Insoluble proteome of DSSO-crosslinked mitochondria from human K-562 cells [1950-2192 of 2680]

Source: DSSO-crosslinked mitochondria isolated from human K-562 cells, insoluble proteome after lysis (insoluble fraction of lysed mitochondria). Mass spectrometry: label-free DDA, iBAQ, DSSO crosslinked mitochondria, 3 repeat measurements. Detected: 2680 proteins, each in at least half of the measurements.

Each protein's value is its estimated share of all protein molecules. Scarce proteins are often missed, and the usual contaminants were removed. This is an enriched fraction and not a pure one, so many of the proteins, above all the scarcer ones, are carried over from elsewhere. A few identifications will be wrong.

symbol,name,abundance (ppm)
GALNT12,Polypeptide N-acetylgalactosaminyltransferase 12,17
WBP2,WW domain-binding protein 2,17
TXNL1,Thioredoxin-like protein 1,17
SOAT1,Sterol O-acyltransferase 1,17
NISCH,Nischarin,17
RAD23B,UV excision repair protein RAD23 homolog B,16
ZYX,Zyxin,16
JAK1,Tyrosine-protein kinase JAK1,16
ITGAV,Integrin alpha-V,16
AP3M1,AP-3 complex subunit mu-1,16
STX16,Syntaxin-16,16
PHPT1,14 kDa phosphohistidine phosphatase,16
ELAC2,Zinc phosphodiesterase ELAC protein 2,16
DIPK2A,Divergent protein kinase domain 2A,16
ADH5,Alcohol dehydrogenase class-3,16
DBN1,Drebrin,16
WDR1,WD repeat-containing protein 1,16
CST3,Cystatin-C,16
COPG1,Coatomer subunit gamma-1,16
ACOT8,Acyl-coenzyme A thioesterase 8,16
TMEM69,Transmembrane protein 69,16
PGS1,"CDP-diacylglycerol--glycerol-3-phosphate 3-phosphatidyltransferase, mitochondrial",16
ABHD6,Monoacylglycerol lipase ABHD6,16
SHOC2,Leucine-rich repeat protein SHOC-2,16
FMC1,Protein FMC1 homolog,16
USP14,Ubiquitin carboxyl-terminal hydrolase 14,16
CBR4,3-oxoacyl-[acyl-carrier-protein] reductase,16
MYO19,Unconventional myosin-XIX,16
MARK2,Serine/threonine-protein kinase MARK2,16
SLC39A10,Zinc transporter ZIP10,16
GLRX3,Glutaredoxin-3,16
EGFL7,Epidermal growth factor-like protein 7,16
ABHD17B,Alpha/beta hydrolase domain-containing protein 17B,16
UBE2K,Ubiquitin-conjugating enzyme E2 K,16
MPST,3-mercaptopyruvate sulfurtransferase,16
ACAT2,"Acetyl-CoA acetyltransferase, cytosolic",16
LRRC8C,Volume-regulated anion channel subunit LRRC8C,16
ATPAF2,ATP synthase mitochondrial F1 complex assembly factor 2,16
HPCAL1/HPCA/NCALD,Hippocalcin-like protein 1,16
CHST14,Carbohydrate sulfotransferase 14,16
MCUB,"Calcium uniporter regulatory subunit MCUb, mitochondrial",16
CAND1,Cullin-associated NEDD8-dissociated protein 1,15
PTBP3,Polypyrimidine tract-binding protein 3,15
GOLM2,Protein GOLM2,15
MTHFD2L,"Bifunctional methylenetetrahydrofolate dehydrogenase/cyclohydrolase 2, mitochondrial",15
SPRY4,Protein sprouty homolog 4,15
SUMF1,Formylglycine-generating enzyme,15
CDC37,Hsp90 co-chaperone Cdc37,15
MCL1,Induced myeloid leukemia cell differentiation protein Mcl-1,15
KIDINS220,Kinase D-interacting substrate of 220 kDa,15
ATP11B,Phospholipid-transporting ATPase IF,15
SSB,Lupus La protein,15
TEFM,"Transcription elongation factor, mitochondrial",15
UBQLN1/UBQLN4,Ubiquilin-1,15
MAGOH,Protein mago nashi homolog,15
TGOLN2,Trans-Golgi network integral membrane protein 2,15
SEC11C,Signal peptidase complex catalytic subunit SEC11C,15
MICU1,"Calcium uptake protein 1, mitochondrial",15
COPB1,Coatomer subunit beta,15
NECAP2,Adaptin ear-binding coat-associated protein 2,15
OXSM,"3-oxoacyl-[acyl-carrier-protein] synthase, mitochondrial",15
PACSIN2,Protein kinase C and casein kinase substrate in neurons protein 2,15
TRAM1,Translocating chain-associated membrane protein 1,15
ANXA5,Annexin A5,15
DIAPH1,Protein diaphanous homolog 1,15
ZNRF2,E3 ubiquitin-protein ligase ZNRF2,15
ARSB,Arylsulfatase B,15
PRKDC,DNA-dependent protein kinase catalytic subunit,15
PARP16,Protein mono-ADP-ribosyltransferase PARP16,15
SNX27,Sorting nexin-27,15
PAFAH1B3,Platelet-activating factor acetylhydrolase IB subunit alpha1,14
CTNND1,Catenin delta-1,14
ANP32B,Acidic leucine-rich nuclear phosphoprotein 32 family member B,14
PITRM1,"Presequence protease, mitochondrial",14
DHRS3,Short-chain dehydrogenase/reductase 3,14
POLL,DNA polymerase lambda,14
QDPR,Dihydropteridine reductase,14
UPF1,Regulator of nonsense transcripts 1,14
STON2,Stonin-2,14
BZW2,eIF5-mimic protein 1,14
UBE2I,SUMO-conjugating enzyme UBC9,14
ATP2A3,Sarcoplasmic/endoplasmic reticulum calcium ATPase 3,14
MCCC1,"Methylcrotonoyl-CoA carboxylase subunit alpha, mitochondrial",14
ALG9,"Alpha-1,2-mannosyltransferase ALG9",14
PTGS1,Prostaglandin G/H synthase 1,14
CCDC69,Coiled-coil domain-containing protein 69,14
PPP1CB,Serine/threonine-protein phosphatase PP1-beta catalytic subunit,14
LUC7L,Putative RNA-binding protein Luc7-like 1,14
CBS,Cystathionine beta-synthase,14
METTL9,Protein-L-histidine N-pros-methyltransferase,14
RTN3,Reticulon-3,14
NUDT5,ADP-sugar pyrophosphatase,14
PSMB4,Proteasome subunit beta type-4,14
CMBL,Carboxymethylenebutenolidase homolog,14
DYNLRB1/DYNLRB2,Dynein light chain roadblock-type 1,14
STRN,Striatin,14
SPARC,SPARC,14
RARS2,"Probable arginine--tRNA ligase, mitochondrial",14
PTDSS2,Phosphatidylserine synthase 2,14
EDEM3,ER degradation-enhancing alpha-mannosidase-like protein 3,14
PARS2,"Probable proline--tRNA ligase, mitochondrial",14
DHDDS,Dehydrodolichyl diphosphate synthase complex subunit DHDDS,14
ABHD11,sn-1-specific diacylglycerol lipase ABHD11,14
PIN4,Peptidyl-prolyl cis-trans isomerase NIMA-interacting 4,14
ITM2B,Integral membrane protein 2B,13
ARMC1,Armadillo repeat-containing protein 1,13
NARS2,Asparaginyl-tRNA synthetase,13
ILK,Scaffold protein ILK,13
TRIM59,Tripartite motif-containing protein 59,13
PAFAH1B2,Platelet-activating factor acetylhydrolase IB subunit alpha2,13
INPP5A,Inositol polyphosphate-5-phosphatase A,13
RAE1,mRNA export factor RAE1,13
AGPAT2,1-acyl-sn-glycerol-3-phosphate acyltransferase beta,13
PSMB3,Proteasome subunit beta type-3,13
LZTR1,Leucine-zipper-like transcriptional regulator 1,13
PAK2,Serine/threonine-protein kinase PAK 2,13
HNRNPF,Heterogeneous nuclear ribonucleoprotein F,13
SNTB2,Beta-2-syntrophin,13
SEPTIN5,Septin-5,13
PSME3,Proteasome activator complex subunit 3,13
FLNC,Filamin-C,13
BCKDHA,"2-oxoisovalerate dehydrogenase subunit alpha, mitochondrial",13
DHX9,ATP-dependent RNA helicase A,13
MAT2A,S-adenosylmethionine synthase isoform type-2,13
OS9,Protein OS-9,13
IMMP2L,Mitochondrial inner membrane protease subunit 2,13
EIF3A,Eukaryotic translation initiation factor 3 subunit A,13
GOLGB1,Golgin subfamily B member 1,13
EPN1,Epsin-1,13
PSMD7,26S proteasome non-ATPase regulatory subunit 7,13
STX10,Syntaxin-10,13
SEH1L,Nucleoporin SEH1,13
HYCC1,Hyccin,13
HMBS,Porphobilinogen deaminase,13
ABCF2,ATP-binding cassette sub-family F member 2,13
EARS2,"Nondiscriminating glutamyl-tRNA synthetase EARS2, mitochondrial",13
COQ6,"Ubiquinone biosynthesis monooxygenase COQ6, mitochondrial",13
XRCC5,X-ray repair cross-complementing protein 5,13
LMNA,Prelamin-A/C,13
MOSPD2,Motile sperm domain-containing protein 2,13
TAPT1,Transmembrane anterior posterior transformation protein 1 homolog,13
FAM234A,Protein FAM234A,12
PPID,Peptidyl-prolyl cis-trans isomerase D,12
CHORDC1,Cysteine and histidine-rich domain-containing protein 1,12
PSMD5,26S proteasome non-ATPase regulatory subunit 5,12
TRA2B,Transformer-2 protein homolog beta,12
NCR3LG1,Natural cytotoxicity triggering receptor 3 ligand 1,12
AKR1C1/AKR1C3/AKR1C4,Aldo-keto reductase family 1 member C1,12
CEMIP2,Cell surface hyaluronidase CEMIP2,12
SEC24C,Protein transport protein Sec24C,12
PTPRF,Receptor-type tyrosine-protein phosphatase F,12
SLC44A1,Choline transporter-like protein 1,12
ESD,S-formylglutathione hydrolase,12
IBA57,"Iron-sulfur cluster assembly factor IBA57, mitochondrial",12
TUBB2A/TUBB2B,Tubulin beta-2A chain,12
GPRIN1,G protein-regulated inducer of neurite outgrowth 1,12
SPPL2A,Signal peptide peptidase-like 2A,12
TMOD3,Tropomodulin-3,12
NTPCR,Cancer-related nucleoside-triphosphatase,12
RCC2,Protein RCC2,12
ALDH6A1,"Methylmalonate-semialdehyde/malonate-semialdehyde dehydrogenase [acylating], mitochondrial",12
ASNS,Asparagine synthetase [glutamine-hydrolyzing],12
ITFG1,T-cell immunomodulatory protein,12
CNBP,CCHC-type zinc finger nucleic acid binding protein,12
TIPRL,TIP41-like protein,12
AASDHPPT,L-aminoadipate-semialdehyde dehydrogenase-phosphopantetheinyl transferase,12
SEC23B,Protein transport protein Sec23B,12
ATG9A,Autophagy-related protein 9A,12
FDX1,"Adrenodoxin, mitochondrial",12
HNRNPH3,Heterogeneous nuclear ribonucleoprotein H3,12
RTRAF,"RNA transcription, translation and transport factor protein",12
TMEM186,Transmembrane protein 186,12
NHLRC3,NHL repeat-containing protein 3,12
PSMB5,Proteasome subunit beta type-5,12
FDPS,Farnesyl pyrophosphate synthase,12
BTN2A1/BTN2A2,Butyrophilin subfamily 2 member A1,12
ALDH5A1,"Succinate-semialdehyde dehydrogenase, mitochondrial",12
PITPNB,Phosphatidylinositol transfer protein beta isoform,12
PBXIP1,Pre-B-cell leukemia transcription factor-interacting protein 1,12
TM9SF1,Transmembrane 9 superfamily member 1,12
LARS1,"Leucine--tRNA ligase, cytoplasmic",12
PSMD4,26S proteasome non-ATPase regulatory subunit 4,12
TTC7B,Tetratricopeptide repeat protein 7B,12
NIBAN2,Protein Niban 2,12
TAOK1,Serine/threonine-protein kinase TAO1,11
OXNAD1,Oxidoreductase NAD-binding domain-containing protein 1,11
SUN2,SUN domain-containing protein 2,11
RBM4/RBM4B,RNA-binding protein 4,11
MMAB,Corrinoid adenosyltransferase MMAB,11
PAFAH1B1,Platelet-activating factor acetylhydrolase IB subunit beta,11
PTCD2,"Pentatricopeptide repeat-containing protein 2, mitochondrial",11
PRKAA1,5'-AMP-activated protein kinase catalytic subunit alpha-1,11
VPS4A,Vacuolar protein sorting-associated protein 4A,11
VTA1,Vacuolar protein sorting-associated protein VTA1 homolog,11
DDX1,ATP-dependent RNA helicase DDX1,11
SIRT3,"NAD-dependent protein deacetylase sirtuin-3, mitochondrial",11
CD276,CD276 antigen,11
NAA10,N-alpha-acetyltransferase 10,11
TMPPE,Transmembrane protein with metallophosphoesterase domain,11
HPRT1,Hypoxanthine-guanine phosphoribosyltransferase,11
CPT1A,"Carnitine O-palmitoyltransferase 1, liver isoform",11
ITGB5,Integrin beta-5,11
FIBP,Acidic fibroblast growth factor intracellular-binding protein,11
ATPAF1,ATP synthase mitochondrial F1 complex assembly factor 1,11
AP1B1,AP-1 complex subunit beta-1,11
SLMAP,Sarcolemmal membrane-associated protein,11
AGPAT4,1-acyl-sn-glycerol-3-phosphate acyltransferase delta,11
SQSTM1,Sequestosome-1,11
CYRIB,CYFIP-related Rac1 interactor B,11
CORO1B,Coronin-1B,11
GSPT1,Eukaryotic peptide chain release factor GTP-binding subunit ERF3A,11
FBL/FBLL1,rRNA 2'-O-methyltransferase fibrillarin,11
C1orf159,Uncharacterized protein C1orf159,11
SLC38A9,Neutral amino acid transporter 9,11
UAP1,UDP-N-acetylhexosamine pyrophosphorylase,11
DUT,"Deoxyuridine 5'-triphosphate nucleotidohydrolase, mitochondrial",11
XPNPEP3,Xaa-Pro aminopeptidase 3,11
PEX26,Peroxisome assembly protein 26,10
HNRNPA3,Heterogeneous nuclear ribonucleoprotein A3,10
PRPF19,Pre-mRNA-processing factor 19,10
AKAP1,"A-kinase anchor protein 1, mitochondrial",10
VANGL1,Vang-like protein 1,10
SLC39A3,Zinc transporter ZIP3,10
COPS5,COP9 signalosome complex subunit 5,10
CCNB1,G2/mitotic-specific cyclin-B1,10
PSEN1,Presenilin-1,10
NASP,Nuclear autoantigenic sperm protein,10
HNRNPAB,Heterogeneous nuclear ribonucleoprotein A/B,10
MYO6,Unconventional myosin-VI,10
CAPZA2,F-actin-capping protein subunit alpha-2,10
PTGFRN,Prostaglandin F2 receptor negative regulator,10
SLC12A9,Solute carrier family 12 member 9,10
SPRYD7,SPRY domain-containing protein 7,10
POGLUT1,Protein O-glucosyltransferase 1,10
RNF170,E3 ubiquitin-protein ligase RNF170,10
TNFRSF10B,Tumor necrosis factor receptor superfamily member 10B,10
PEX5,Peroxisomal targeting signal 1 receptor,10
GRK6/GRK5,G protein-coupled receptor kinase 6,10
BCR,Breakpoint cluster region protein,10
CHST11,Carbohydrate sulfotransferase 11,10
PSMA2,Proteasome subunit alpha type-2,10
FLNB,Filamin-B,10
COPE,Coatomer subunit epsilon,10